ddiA deletion versus wild-type Myxococcus xanthus after 5 h mitomycin C: whole-cell proteome

Both a ddiA deletion mutant and wild-type Myxococcus xanthus were treated with 0.4 µg/ml mitomycin C for 5 h, and their proteomes were compared. DdiA is an XRE-family transcriptional regulator induced by DNA damage independently of LexA. RecX is a negative regulator of the recombinase RecA, and DnaE2 is an error-prone DNA polymerase used in mutagenic repair.

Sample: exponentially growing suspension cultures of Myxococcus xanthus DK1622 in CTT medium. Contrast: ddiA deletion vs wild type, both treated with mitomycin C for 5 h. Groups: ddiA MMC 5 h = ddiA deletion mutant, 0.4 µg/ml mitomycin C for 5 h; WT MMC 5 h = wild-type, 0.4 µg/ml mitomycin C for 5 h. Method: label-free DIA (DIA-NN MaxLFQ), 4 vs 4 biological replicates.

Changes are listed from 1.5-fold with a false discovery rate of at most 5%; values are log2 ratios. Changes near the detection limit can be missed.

Of 4569 proteins compared, 141 were higher and 94 lower in “ddiA MMC 5 h” than in “WT MMC 5 h”.

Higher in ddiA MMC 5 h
TonB domain protein (MXAN_2777): +3.9, 4/4 agree; Uncharacterized protein (MXAN_2784): +3.4, 4/4 agree; Kinetoplast-associated protein (MXAN_2297): +3.2, 4/4 agree; Regulatory protein RecX (recX): +2.4, 4/4 agree; SbsA Ig-like domain-containing protein (MXAN_7219): +2.0, 4/4 agree; Oxidase, FAD binding (MXAN_1676): +1.9, 4/4 agree; Uncharacterized protein (MXAN_5973): +1.8, 4/4 agree; Uncharacterized protein (MXAN_4101): +1.8, 4/4 agree; Uncharacterized protein (MXAN_0875): +1.6, 4/4 agree; Uncharacterized protein (MXAN_7092): +1.6, 4/4 agree; NAD dependent epimerase/dehydratase family protein (MXAN_1674): +1.6, 4/4 agree; Putative serine/threonine protein kinase (MXAN_3272): +1.5, 4/4 agree; Uncharacterized protein (MXAN_3166): +1.4, 4/4 agree; ATP-dependent helicase, DEAD/DEAH box family (MXAN_4475): +1.4, 2/2 agree; Putative lipoprotein (MXAN_4844): +1.3, 4/4 agree; 3'-phosphate/5'-hydroxy nucleic acid ligase (MXAN_1238): +1.3, 4/4 agree; ParB-like N-terminal domain-containing protein (MXAN_2517): +1.3, 4/4 agree; Uncharacterized protein (MXAN_4871): +1.3, 4/4 agree; Metal dependent amidohydrolase (MXAN_0886): +1.2, 4/4 agree; Putative restriction endonuclease domain-containing protein (MXAN_3708): +1.2, 4/4 agree; Response regulator (MXAN_1279): +1.2, 4/4 agree; Uncharacterized protein (MXAN_5033): +1.2, 4/4 agree; Putative lipoprotein (MXAN_5986): +1.2, 4/4 agree; Uncharacterized protein (MXAN_2812): +1.2, 4/4 agree; ClpA/B family protein (MXAN_4824): +1.2, 4/4 agree; Protein RecA (recA): +1.1, 4/4 agree; STAS/SEC14 domain-containing protein (MXAN_7297): +1.1, 4/4 agree; Conserved domain protein (MXAN_2601): +1.1, 4/4 agree; Ribosome hibernation promoting factor (MXAN_4815): +1.1, 4/4 agree.
Uncharacterized protein (MXAN_3383): +1.1, 4/4 agree; Uncharacterized protein (MXAN_2434): +1.0, 4/4 agree; Tetratricopeptide repeat protein (MXAN_5657): +1.0, 4/4 agree; DNA repair protein radA (radA): +1.0, 4/4 agree; Conserved domain protein (MXAN_6872): +1.0, 4/4 agree; Putative septation protein SpoVG (spoVG): +1.0, 4/4 agree; Putative NADH dehydrogenase/NAD(P)H nitroreductase MXAN_7067 (MXAN_7067): +1.0, 4/4 agree; Conserved domain protein (MXAN_3408): +1.0, 4/4 agree; Flagellar hook-length control protein-like C-terminal domain-containing protein (MXAN_2444): +1.0, 4/4 agree; Uncharacterized protein (MXAN_0371): +1.0, 4/4 agree; Putative oligopeptide transporter (MXAN_2353): +1.0, 4/4 agree; Oxidoreductase, short chain dehydrogenase/reductase family (MXAN_0817): +1.0, 4/4 agree; Putative membrane protein (MXAN_5096): +1.0, 4/4 agree; Putative helicase (MXAN_2241): +1.0, 4/4 agree; Small ribosomal subunit protein bS21 (rpsU): +1.0, 4/4 agree; DUF2381 family protein (MXAN_7268): +1.0, 4/4 agree; Primosomal protein N' (priA): +0.9, 4/4 agree; Putative serine/threonine protein kinase (MXAN_5976): +0.9, 4/4 agree; DUF2795 domain-containing protein (MXAN_1964): +0.9, 4/4 agree; Putative lipoprotein (MXAN_1724): +0.9, 4/4 agree; Putative lipoprotein (MXAN_2277): +0.9, 4/4 agree; Putative lipoprotein (MXAN_5297): +0.9, 4/4 agree; GAF domain-containing protein (MXAN_3134): +0.9, 4/4 agree; Uridine kinase (udk): +0.9, 4/4 agree; VWFA domain-containing protein (MXAN_1508): +0.9, 4/4 agree; Uncharacterized protein (MXAN_5626): +0.9, 4/4 agree; DNA ligase, ATP-dependent (MXAN_0615): +0.9, 4/4 agree; SprT-like domain-containing protein (MXAN_2597): +0.9, 4/4 agree; DNA-binding protein (MXAN_7369): +0.9, 4/4 agree.
ABC transporter substrate-binding protein (MXAN_6985): +0.9, 4/4 agree; AAA+ ATPase domain-containing protein (MXAN_4873): +0.9, 4/4 agree; Uncharacterized protein (MXAN_4833): +0.9, 4/4 agree; Pentapeptide repeat domain protein (MXAN_7257): +0.8, 3/3 agree; Putative serine/threonine protein kinase (MXAN_4841): +0.8, 2/2 agree; Cytochrome P450 family protein (MXAN_7298): +0.8, 4/4 agree; Serine/threonine protein kinase (MXAN_0930): +0.8, 4/4 agree; RNA polymerase sigma-70 factor, ECF subfamily (MXAN_5731): +0.8, 4/4 agree; Histidine kinase (MXAN_5852): +0.8, 2/2 agree; Mevalonate kinase (mvk): +0.8, 4/4 agree; GTP cyclohydrolase-2 (ribA): +0.8, 4/4 agree; Phospholipid/glycerol acyltransferase domain-containing protein (MXAN_1675): +0.8, 4/4 agree; Winged helix DNA-binding domain-containing protein (MXAN_6210): +0.8, 4/4 agree; DUF559 domain-containing protein (MXAN_1593): +0.8, 4/4 agree; Oxidoreductase, short-chain dehydrogenase/reductase family (MXAN_1977): +0.8, 4/4 agree; Sigma-54 dependent DNA-binding response regulator (MXAN_2516): +0.8, 4/4 agree; Uncharacterized protein (MXAN_5242): +0.8, 4/4 agree; Type II/IV secretion system ATPase, TadA family (MXAN_0759): +0.8, 4/4 agree; Replicative DNA helicase (dnaB): +0.8, 4/4 agree; Uncharacterized protein (MXAN_6302): +0.8, 4/4 agree; DUF3817 domain-containing protein (MXAN_7409): +0.7, 4/4 agree; Serine/threonine protein kinase Pkn5 (pkn5): +0.7, 4/4 agree; Uncharacterized protein (MXAN_4284): +0.7, 4/4 agree; Cell envelope protein (MXAN_6142): +0.7, 4/4 agree; Signal recognition particle protein (ffh): +0.7, 4/4 agree; Hydrolase, alpha/beta fold family (MXAN_4991): +0.7, 4/4 agree; ATP synthase subunit a (atpB): +0.7, 4/4 agree; ATP-dependent DNA helicase, RecQ family (MXAN_1950): +0.7, 4/4 agree; DNA-binding response regulator, LuxR family (MXAN_4072): +0.7, 4/4 agree.
GST N-terminal domain-containing protein (MXAN_6790): +0.7, 4/4 agree; Sigma-54 dependent transcriptional regulator, Fis family (MXAN_2902): +0.7, 4/4 agree; Phospholipase D family protein (MXAN_6319): +0.7, 4/4 agree; DNA ligase (ligA): +0.7, 4/4 agree; Cytochrome P450 family protein (MXAN_0683): +0.7, 4/4 agree; Putative lipoprotein (MXAN_2903): +0.7, 4/4 agree; Large ribosomal subunit protein uL18 (rplR): +0.7, 4/4 agree; Conserved domain protein (MXAN_5509): +0.7, 4/4 agree; Sigma-54 dependent transcriptional regulator, Fis family (MXAN_0907): +0.7, 4/4 agree; Uncharacterized protein (MXAN_4558): +0.7, 4/4 agree; RibD domain protein (MXAN_1801): +0.7, 4/4 agree; Pseudouridine-5'-phosphate glycosidase (psuG): +0.7, 4/4 agree; Transcriptional regulator MrpC (mrpC): +0.7, 4/4 agree; DUF2378 family protein (MXAN_7253): +0.7, 4/4 agree; DUF2203 domain-containing protein (MXAN_7051): +0.7, 4/4 agree; Sigma-54 dependent transcriptional regulator, Fis family (MXAN_5879): +0.7, 4/4 agree; DNA topoisomerase (topB): +0.7, 4/4 agree; UPF0178 protein MXAN_5526 (MXAN_5526): +0.7, 4/4 agree; Sigma-54 dependent trancsriptional regulator, Fis family (MXAN_4339): +0.7, 4/4 agree; Peptidase C39 domain-containing protein (MXAN_0115): +0.7, 4/4 agree; Endonuclease III (nth): +0.7, 4/4 agree; Periplasmic heavy metal sensor (MXAN_5311): +0.7, 4/4 agree; Putative alanine dehydrogenase (MXAN_7463): +0.7, 4/4 agree; Universal stress family protein (MXAN_5113): +0.7, 4/4 agree; Uncharacterized protein (MXAN_6673): +0.7, 4/4 agree; Uncharacterized protein (MXAN_5727): +0.6, 4/4 agree; RNA polymerase sigma-70 region 4 domain-containing protein (MXAN_1514): +0.6, 4/4 agree; Putative sporulation initiation inhibitor protein (MXAN_3920): +0.6, 4/4 agree; Wire protein (MXAN_0634): +0.6, 4/4 agree.
Glycosyl hydrolase, family 13 (MXAN_3694): +0.6, 4/4 agree; LexA repressor (lexA): +0.6, 4/4 agree; Acetyl-coenzyme A carboxylase carboxyl transferase subunit alpha (accA): +0.6, 4/4 agree; Heptosyltransferase (MXAN_5171): +0.6, 4/4 agree; Putative lipoprotein (MXAN_0881): +0.6, 4/4 agree; Chromosome-partitioning protein ParB (parB): +0.6, 4/4 agree; O-methyltransferase family protein (MXAN_2296): +0.6, 4/4 agree; Uncharacterized protein (MXAN_1592): +0.6, 4/4 agree; Cytidylate kinase (cmk): +0.6, 4/4 agree; Uncharacterized protein (MXAN_1651): +0.6, 4/4 agree; SNF2/helicase domain protein (MXAN_2258): +0.6, 4/4 agree; tRNA-specific 2-thiouridylase MnmA (mnmA): +0.6, 4/4 agree; Putative adenylate cyclase (MXAN_3956): +0.6, 4/4 agree; Probable cation:acetate symporter ActP (MXAN_5858): +0.6, 4/4 agree; Aha1 domain protein (MXAN_0676): +0.6, 4/4 agree; Large ribosomal subunit protein bL34 (rpmH): +0.6, 4/4 agree; Sigma-54 dependent transcriptional regulator, Fis family (MXAN_2159): +0.6, 4/4 agree; Uncharacterized protein (MXAN_0890): +0.6, 4/4 agree; PNPLA domain-containing protein (MXAN_3565): +0.6, 4/4 agree; Antioxidant, AhpC/Tsa family (MXAN_6536): +0.6, 4/4 agree; PilZ domain-containing protein (MXAN_2604): +0.6, 4/4 agree; Shikimate kinase (MXAN_2219): +0.6, 4/4 agree; Elongation factor G 3 (fusA3): +0.6, 4/4 agree; Putative lipoprotein (MXAN_3504): +0.6, 4/4 agree; Putative shikimate kinase (MXAN_3524): +0.6, 4/4 agree.

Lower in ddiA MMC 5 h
Putative serine/threonine protein kinase (MXAN_4479): -3.8, 4/4 agree; Putative serine/threonine protein kinase (MXAN_7371): -2.9, 4/4 agree; Serine/threonine protein kinase (MXAN_7370): -2.6, 4/4 agree; DUF2381 family protein (MXAN_4374): -2.0, 4/4 agree; Histidine kinase (cheA): -1.9, 3/3 agree; Uncharacterized protein (MXAN_5588): -1.7, 2/2 agree; Heat shock protein, HSP20 family (MXAN_1092): -1.7, 4/4 agree; Matrix-associated zinc metalloprotease FibA (fibA): -1.7, 4/4 agree; TldD/PmbA family protein (MXAN_2690): -1.6, 4/4 agree; Transferase hexapeptide repeat family protein (MXAN_3783): -1.6, 4/4 agree; Methyltransferase type 11 domain-containing protein (MXAN_4369): -1.5, 4/4 agree; Enoyl-CoA hydratase/isomerase family protein (MXAN_3939): -1.5, 2/2 agree; TP-1001-like C-terminal domain-containing protein (MXAN_5455): -1.5, 4/4 agree; Serine/threonine kinase family protein (MXAN_4371): -1.5, 4/4 agree; SPFH/band 7 domain protein (MXAN_6542): -1.5, 4/4 agree; ArsC family protein (MXAN_5496): -1.5, 4/4 agree; DUF2381 family protein (MXAN_4483): -1.4, 4/4 agree; Outer membrane protein beta-barrel domain-containing protein (MXAN_5468): -1.3, 3/3 agree; Uncharacterized protein (MXAN_7389): -1.2, 4/4 agree; Iron compound ABC transporter, periplasmic iron compound-binding protein (MXAN_6000): -1.2, 4/4 agree; P/Homo B domain-containing protein (MXAN_2851): -1.2, 4/4 agree.
DNA-binding protein (MXAN_4480): -1.2, 4/4 agree; 3-hydroxyacyl-[acyl-carrier-protein] dehydratase FabZ (fabZ): -1.2, 4/4 agree; Pirin family protein (MXAN_4357): -1.2, 4/4 agree; CRISPR-associated helicase Cas3 (cas3): -1.2, 4/4 agree; Putative serine/threonine protein kinase (MXAN_4482): -1.1, 4/4 agree; Serine/threonine protein kinase (MXAN_4373): -1.1, 4/4 agree; Thioredoxin domain-containing protein (MXAN_0290): -1.1, 4/4 agree; NAD dependent epimerase/dehydratase family protein (MXAN_4370): -1.1, 4/4 agree; Penicillin-binding protein transpeptidase domain protein (MXAN_3210): -1.0, 4/4 agree; Fatty acid hydroxylase (MXAN_0191): -1.0, 4/4 agree; Uncharacterized protein (MXAN_0223): -1.0, 4/4 agree; Putative membrane protein (MXAN_5625): -1.0, 4/4 agree; F5/8 type C domain protein (MXAN_4914): -1.0, 4/4 agree; DNA-binding protein (MXAN_7467): -1.0, 4/4 agree; Spermine/spermidine synthase family protein (MXAN_5122): -0.9, 4/4 agree; DUF1990 domain-containing protein (MXAN_0238): -0.9, 4/4 agree; Uncharacterized protein (MXAN_4893): -0.9, 4/4 agree; Uncharacterized protein (MXAN_0248): -0.8, 4/4 agree; CBS/transporter associated domain protein (MXAN_4795): -0.8, 4/4 agree; Uncharacterized protein (MXAN_7460): -0.8, 4/4 agree; Putative lipoprotein (MXAN_3000): -0.8, 4/4 agree.
CBS domain protein (MXAN_2351): -0.8, 4/4 agree; Uncharacterized protein (MXAN_7212): -0.8, 4/4 agree; Polymerase/histidinol phosphatase N-terminal domain-containing protein (MXAN_2739): -0.8, 4/4 agree; Putative lipoprotein (MXAN_5331): -0.8, 4/4 agree; Peptidase, S8 (Subtilisin) family (MXAN_5970): -0.8, 4/4 agree; Protease DO family protein (MXAN_0934): -0.8, 4/4 agree; Adventurous gliding motility protein AgmI (agmI): -0.7, 4/4 agree; FtsK/SpoIIIE family protein (MXAN_1460): -0.7, 4/4 agree; Efflux transporter, HAE1 family, inner membrane component (MXAN_0092): -0.7, 4/4 agree; Putative prepilin-type N-terminal cleavage/methylation domain protein (MXAN_1368): -0.7, 4/4 agree; Glutaredoxin, GrxC family (MXAN_4896): -0.7, 4/4 agree; Ubiquinone biosynthesis protein (MXAN_0508): -0.7, 4/4 agree; Putative lipoprotein (MXAN_7199): -0.7, 4/4 agree; YceI-like family protein (MXAN_4543): -0.7, 4/4 agree; Conserved domain protein (MXAN_3968): -0.7, 4/4 agree; DUF4920 domain-containing protein (MXAN_1455): -0.7, 4/4 agree; Putative pilus biogenesis operon protein (MXAN_0355): -0.7, 4/4 agree; Uncharacterized protein (MXAN_6254): -0.7, 4/4 agree; MYXO-CTERM domain-containing protein (MXAN_5453): -0.7, 4/4 agree; LysM domain protein (MXAN_2307): -0.7, 4/4 agree; Amine oxidase domain-containing protein (MXAN_1184): -0.7, 4/4 agree.
Ferric siderophore ABC transporter, ATP-binding protein (MXAN_0684): -0.7, 4/4 agree; Adenylate/guanylate cyclase domain protein (MXAN_0639): -0.7, 4/4 agree; Response regulator (MXAN_0935): -0.7, 4/4 agree; Prepilin-type N-terminal cleavage/methylation domain protein (MXAN_1367): -0.6, 4/4 agree; Uncharacterized protein (MXAN_1107): -0.6, 4/4 agree; SPFH domain/band 7 family domain protein (MXAN_0423): -0.6, 4/4 agree; Siroheme synthase N-terminal domain protein (MXAN_2339): -0.6, 4/4 agree; Peptidase, S9A (Prolyl oligopeptidase) family (MXAN_3129): -0.6, 4/4 agree; Thioredoxin domain-containing protein (MXAN_0893): -0.6, 4/4 agree; Ornithine carbamoyltransferase (argF): -0.6, 4/4 agree; Peptidase, S9A (Prolyl oligopeptidase) subfamily (MXAN_6811): -0.6, 4/4 agree; Efflux transporter, HAE1 family, MFP subunit (MXAN_5031): -0.6, 4/4 agree; Prepilin-type N-terminal cleavage/methylation domain protein (MXAN_1369): -0.6, 4/4 agree; Putative acyl carier protein (MXAN_3946): -0.6, 4/4 agree; AsmA family protein (MXAN_0182): -0.6, 4/4 agree; Radical SAM domain protein (MXAN_3928): -0.6, 4/4 agree; MotA/TolQ/ExbB proton channel family protein (MXAN_0818): -0.6, 4/4 agree; Imidazoleglycerol-phosphate dehydratase (hisB): -0.6, 4/4 agree; Efflux transporter, HAE1 family, MFP subunit (MXAN_0091): -0.6, 4/4 agree; Outer membrane protein beta-barrel domain-containing protein (MXAN_7340): -0.6, 4/4 agree; Lipoprotein (MXAN_5587): -0.6, 4/4 agree.
Putative membrane protein (MXAN_0289): -0.6, 4/4 agree; Acyl-CoA dehydrogenase (MXAN_0422): -0.6, 4/4 agree; PCI domain-containing protein (MXAN_1622): -0.6, 4/4 agree; FHA domain protein (MXAN_4648): -0.6, 4/4 agree; ADA regulatory protein (ada): -0.6, 4/4 agree; Cytochrome c peroxidase (MXAN_5562): -0.6, 4/4 agree; Cytochrome c-type biogenesis protein CcmE (ccmE): -0.6, 4/4 agree.

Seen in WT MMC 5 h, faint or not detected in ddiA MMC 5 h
DNA-binding protein (MXAN_0633): 4/4 replicates; DNA-binding protein (MXAN_4481): 4/4 replicates; Triacylglycerol lipase (MXAN_0869): 4/4 replicates.

RecX is about fivefold higher in the mutant, fitting DdiA acting, directly or indirectly, to keep recX expression down during DNA damage; RecA is also modestly higher. As in untreated cells, the kinase and DUF2381 gene clusters around MXAN_4369–4374, MXAN_4479–4483 and MXAN_7370–7371 are lower in the mutant. Only one deletion strain was compared with its parent.